# Escherichia coli ribF, Bifunctional riboflavin kinase/FMN adenylyltransferase [P0AG40]

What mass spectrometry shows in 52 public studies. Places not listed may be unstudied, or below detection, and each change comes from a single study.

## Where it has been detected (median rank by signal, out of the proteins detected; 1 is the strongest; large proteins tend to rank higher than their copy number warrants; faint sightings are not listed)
- biofilm  #770 of 2400 (1 study)
- cultured cells (Escherichia coli with Escherichia virus T7)  #1000 of 2700 (1 study)
- cultured cells  #950 of 1900 (46 studies, middle half 740 to 1100)
- cultured cells (Escherichia coli with Piromyces finnis)  #1100 of 1600 (1 study)
- cultured cells (Escherichia coli with Escherichia phage hildybeyeler)  #1300 of 2400 (1 study)

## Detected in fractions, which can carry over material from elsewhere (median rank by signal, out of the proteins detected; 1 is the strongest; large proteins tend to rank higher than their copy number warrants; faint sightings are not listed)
- cultured cells, membrane vesicles, gradient fraction 10  #320 of 1100 (1 study)
- cultured cells, membrane vesicles  #380 of 1500 (1 study)
- cultured cells, membrane vesicles, gradient fraction 8  #470 of 2000 (1 study)
- cultured cells, membrane vesicles, gradient fraction 7  #580 of 2000 (1 study)

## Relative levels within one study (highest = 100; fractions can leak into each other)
- fractions of cultured cells: membrane vesicles, gradient fraction 8 100, membrane vesicles 99, membrane vesicles, gradient fraction 10 83, membrane vesicles, gradient fraction 7 82, down to membrane vesicles, gradient fraction 5 55

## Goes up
- Escherichia coli BLR(DE3) cells grown in Luria Bertani broth | stationary phase (22 h) vs exponential phase (3 h) | 1.9-fold (n=5)

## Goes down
- Escherichia coli W3110 Δrha cells carrying a rhamnose-inducible expression vector, grown in LB | periplasmic hGH production (DsbA signal peptide) vs empty vector | 2-fold (n=3)
- Escherichia coli W3110 Δrha cells carrying a rhamnose-inducible expression vector, grown in LB | periplasmic hGH production (Hbp signal peptide) vs empty vector | 1.8-fold (n=3)
- Escherichia coli W3110 Δrha cells carrying a rhamnose-inducible expression vector, grown in LB | periplasmic hGH production (OmpA signal peptide) vs empty vector | 2.3-fold (n=3)

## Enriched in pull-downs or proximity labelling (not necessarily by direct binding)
- photoaffinity probe streptavidin pull-downs from Escherichia coli K-12 lysate | phosphohistidine analog probe pull-down vs methyl control probe pull-down | 72-fold (n=3)